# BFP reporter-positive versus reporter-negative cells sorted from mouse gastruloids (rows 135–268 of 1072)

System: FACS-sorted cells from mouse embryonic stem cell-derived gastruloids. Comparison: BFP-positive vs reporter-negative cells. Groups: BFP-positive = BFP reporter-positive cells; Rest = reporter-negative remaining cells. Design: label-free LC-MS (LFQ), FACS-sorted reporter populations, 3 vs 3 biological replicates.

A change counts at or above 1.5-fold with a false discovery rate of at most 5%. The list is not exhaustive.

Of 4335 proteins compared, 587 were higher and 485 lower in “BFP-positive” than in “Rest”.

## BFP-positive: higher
gene	accession	protein_name	fold	consistent_replicates
Dock6	Q8VDR9	Dedicator of cytokinesis protein 6	5.1×	3/3
Ckb	Q04447	Creatine kinase B-type	5.1×	3/3
Jmjd1c	Q69ZK6	Probable JmjC domain-containing histone demethylation protein 2C	5.1×	3/3
Bdh1	Q80XN0	D-beta-hydroxybutyrate dehydrogenase, mitochondrial	4.9×	3/3
Trim25	Q61510	E3 ubiquitin/ISG15 ligase TRIM25	4.9×	3/3
Ephx2	P34914	Bifunctional epoxide hydrolase 2	4.7×	3/3
Anln	Q8K298	Anillin	4.7×	3/3
Usp28	Q5I043	Ubiquitin carboxyl-terminal hydrolase 28	4.7×	3/3
L1td1	Q587J6	LINE-1 type transposase domain-containing protein 1	4.7×	3/3
Bcas3	Q8CCN5	BCAS3 microtubule associated cell migration factor	4.7×	3/3
Ass1	P16460	Argininosuccinate synthase	4.6×	3/3
Slc29a1	Q9JIM1	Equilibrative nucleoside transporter 1	4.5×	3/3
Upp1	P52624	Uridine phosphorylase 1	4.5×	3/3
Zscan10	Q3URR7	Zinc finger and SCAN domain-containing protein 10	4.4×	3/3
Bcat2	O35855	Branched-chain-amino-acid aminotransferase, mitochondrial	4.4×	3/3
Capg	P24452	Macrophage-capping protein	4.3×	3/3
Atp1b1	P14094	Sodium/potassium-transporting ATPase subunit beta-1	4.3×	3/3
Gss	P51855	Glutathione synthetase	4.2×	3/3
Gnpnat1	Q9JK38	Glucosamine 6-phosphate N-acetyltransferase	4.2×	3/3
Gstm2	P15626	Glutathione S-transferase Mu 2	4.2×	3/3
Pdlim1	O70400	PDZ and LIM domain protein 1	4×	3/3
Zscan21	Q07231	Zinc finger and SCAN domain-containing protein 21	4×	3/3
Ldhb	P16125	L-lactate dehydrogenase B chain	4×	3/3
Pml	Q60953	Protein PML	3.9×	3/3
Gstp1	P19157	Glutathione S-transferase P 1	3.9×	3/3
Acp6	Q8BP40	Lysophosphatidic acid phosphatase type 6	3.7×	3/3
Acot9/Acot10	Q9R0X4	Acyl-coenzyme A thioesterase 9, mitochondrial	3.6×	3/3
Ube2s	Q921J4	Ubiquitin-conjugating enzyme E2 S	3.6×	3/3
Kyat3	Q71RI9	Kynurenine--oxoglutarate transaminase 3	3.6×	3/3
Ftl1	P29391	Ferritin light chain 1	3.6×	3/3
Slc25a20	Q9Z2Z6	Mitochondrial carnitine/acylcarnitine carrier protein	3.5×	3/3
Peg10	Q7TN75	Retrotransposon-derived protein PEG10	3.4×	3/3
Asns	Q61024	Asparagine synthetase [glutamine-hydrolyzing]	3.3×	3/3
Cbr3	Q8K354	Carbonyl reductase [NADPH] 3	3.3×	3/3

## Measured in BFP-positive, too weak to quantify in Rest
gene	protein_id	protein_name	replicates_detected
AU018091	Q80UM0	Expressed sequence AU018091	3/3
Flcn	Q8QZS3	Folliculin	3/3
Ung	P97931	Uracil-DNA glycosylase	3/3
Cdca5	Q9CPY3	Sororin	3/3
Spcs1	Q9D958	Signal peptidase complex subunit 1	3/3
Prkab1	Q9R078	5'-AMP-activated protein kinase subunit beta-1	3/3
Cbs	Q91WT9	Cystathionine beta-synthase	3/3
Mis18bp1	Q80WQ8	Mis18-binding protein 1	3/3
Hikeshi	Q9DD02	Protein Hikeshi	3/3
Ndufa3	Q9CQ91	NADH dehydrogenase [ubiquinone] 1 alpha subcomplex subunit 3	3/3
Fbxo15	Q9QZN0	F-box only protein 15	3/3
Esrp1	Q3US41	Epithelial splicing regulatory protein 1	3/3
Rigi	Q6Q899	Antiviral innate immune response receptor RIG-I	3/3
Gpa33	Q9JKA5	Cell surface A33 antigen	3/3
Atxn3	Q9CVD2	Ataxin-3	3/3
Sh3gl2	Q62420	Endophilin-A1	3/3
Gprasp1	Q5U4C1	G-protein coupled receptor-associated sorting protein 1	3/3
Aurka	P97477	Aurora kinase A	3/3
Gstp2	P46425	Glutathione S-transferase P 2	3/3
Phf11	A6H5X4	PHD finger protein 11	3/3
Inpp5d	Q9ES52	Phosphatidylinositol 3,4,5-trisphosphate 5-phosphatase 1	3/3
Irgm1	Q60766	Immunity-related GTPase family M protein 1	3/3
Rimoc1	Q8BR90	RAB7A-interacting MON1-CCZ1 complex subunit 1	3/3
Cpt1a	P97742	Carnitine O-palmitoyltransferase 1, liver isoform	3/3
Sptbn2	Q68FG2	Spectrin beta chain	3/3
Igfbp2	P47877	Insulin-like growth factor-binding protein 2	3/3
Apoe	P08226	Apolipoprotein E	3/3
Gigyf1	Q99MR1	GRB10-interacting GYF protein 1	3/3
Ndufb3	Q9CQZ6	NADH dehydrogenase [ubiquinone] 1 beta subcomplex subunit 3	3/3
Cenph	Q9QYM8	Centromere protein H	3/3
Ect2	Q07139	Protein ECT2	3/3
Itpr3	P70227	Inositol 1,4,5-trisphosphate-gated calcium channel ITPR3	3/3
Tdrd12	Q9CWU0	Putative ATP-dependent RNA helicase TDRD12	3/3

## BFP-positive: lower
gene_name	protein_id	protein_name	fold	consistent_replicates
Zyx	Q62523	Zyxin	3.1×	3/3
Marcksl1	P28667	MARCKS-related protein	3×	3/3
Sort1	Q6PHU5	Sortilin	3×	2/2
Mest	Q07646	Mesoderm-specific transcript protein	3×	3/3
Gja1	P23242	Gap junction alpha-1 protein	2.9×	3/3
Hmgn5	Q9JL35	High mobility group nucleosome-binding domain-containing protein 5	2.9×	3/3
Macroh2a2	Q8CCK0	Core histone macro-H2A.2	2.9×	3/3
Map7d1	A2AJI0	MAP7 domain-containing protein 1	2.8×	3/3
H1-0	P10922	Histone H1.0	2.8×	3/3
Pafah1b2	Q61206	Platelet-activating factor acetylhydrolase IB subunit alpha2	2.8×	3/3
Serpinh1	P19324	Serpin H1	2.8×	3/3
Myh10	Q61879	Myosin-10	2.8×	3/3
Dcxr	Q91X52	L-xylulose reductase	2.8×	3/3
Hp1bp3	Q3TEA8	Heterochromatin protein 1-binding protein 3	2.7×	3/3
Cul4a	Q3TCH7	Cullin-4A	2.7×	3/3
Rcn2	Q8BP92	Reticulocalbin-2	2.7×	3/3
Ldah	Q8BVA5	Lipid droplet-associated hydrolase	2.7×	3/3
Map2k6	P70236	Dual specificity mitogen-activated protein kinase kinase 6	2.7×	3/3
Cpd	O89001	Carboxypeptidase D	2.7×	2/2
Ogfr	Q99PG2	Opioid growth factor receptor	2.7×	3/3
Tpm4	Q6IRU2	Tropomyosin alpha-4 chain	2.7×	3/3
Rap1gds1	E9Q912	Rap1 GTPase-GDP dissociation stimulator 1	2.6×	3/3
Ptbp2	Q91Z31	Polypyrimidine tract-binding protein 2	2.6×	3/3
Prkar2a	P12367	cAMP-dependent protein kinase type II-alpha regulatory subunit	2.6×	3/3
Podxl	Q9R0M4	Podocalyxin	2.6×	2/2
Ldb1	P70662	LIM domain-binding protein 1	2.6×	3/3
Cpped1	Q8BFS6	Serine/threonine-protein phosphatase CPPED1	2.5×	3/3
Myl12b/Myl9	Q3THE2	Myosin regulatory light chain 12B	2.5×	3/3
Rbm12b2/Rbm12b1	Q66JV4	RNA-binding protein 12B-B	2.5×	3/3
Rab34	Q64008	Ras-related protein Rab-34	2.5×	3/3
Smim12	Q78RX3	Small integral membrane protein 12	2.5×	3/3
Phf6	Q9D4J7	PHD finger protein 6	2.5×	3/3
Soat1	Q61263	Sterol O-acyltransferase 1	2.5×	3/3
Nt5dc2	Q91X76	5'-nucleotidase domain containing 2	2.5×	3/3

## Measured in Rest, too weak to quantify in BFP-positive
symbol	accession	description	replicates_detected
Pde5a	Q8CG03	cGMP-specific 3',5'-cyclic phosphodiesterase	3/3
Clptm1l	Q8BXA5	Lipid scramblase CLPTM1L	3/3
Greb1	Q3UHK3	Protein GREB1	3/3
Phc2	Q9QWH1	Polyhomeotic-like protein 2	3/3
Lyz1/Lyz2	P17897	Lysozyme C-1	3/3
Clip1	Q922J3	CAP-Gly domain-containing linker protein 1	3/3
Pus7l	Q8CE46	Pseudouridylate synthase PUS7L	3/3
Fadd	Q61160	FAS-associated death domain protein	3/3
Efnb1	P52795	Ephrin-B1	3/3
Rbms1	Q91W59	RNA-binding motif, single-stranded-interacting protein 1	3/3
Ufsp2	Q99K23	Ufm1-specific protease 2	3/3
Pms2	P54279	Mismatch repair endonuclease PMS2	3/3
Lpp	Q8BFW7	Lipoma-preferred partner homolog	3/3
Ppp3r1	Q63810	Calcineurin subunit B type 1	3/3
Scrn1	Q9CZC8	Secernin-1	3/3
Ttc21b	Q0HA38	Tetratricopeptide repeat protein 21B	3/3
Agpat3	Q9D517	1-acyl-sn-glycerol-3-phosphate acyltransferase gamma	3/3
Tmx4	Q8C0L0	Thioredoxin-related transmembrane protein 4	3/3
Cntfr	O88507	Ciliary neurotrophic factor receptor subunit alpha	3/3
Pbx2	O35984	Pre-B-cell leukemia transcription factor 2	3/3
Pakap	O54931	PALM2-AKAP2 fusion protein	3/3
Prkar2b	P31324	cAMP-dependent protein kinase type II-beta regulatory subunit	3/3
Atrip	Q8BMG1	ATR-interacting protein	3/3
Rabl2	E9Q9D5	Rab-like protein 2A	3/3
Rbm15b	Q6PHZ5	Putative RNA-binding protein 15B	3/3
Echdc1	Q9D9V3	Ethylmalonyl-CoA decarboxylase	3/3
Uggt2	E9Q4X2	UDP-glucose:glycoprotein glucosyltransferase 1	3/3
Sox13	Q04891	Transcription factor SOX-13	3/3
Arnt	P53762	Aryl hydrocarbon receptor nuclear translocator	3/3
Dnajc5	P60904	DnaJ homolog subfamily C member 5	3/3
Tcf12	Q61286	Transcription factor 12	3/3
Nf1	Q04690	Neurofibromin	3/3
Usp11	Q99K46	Ubiquitin carboxyl-terminal hydrolase 11	3/3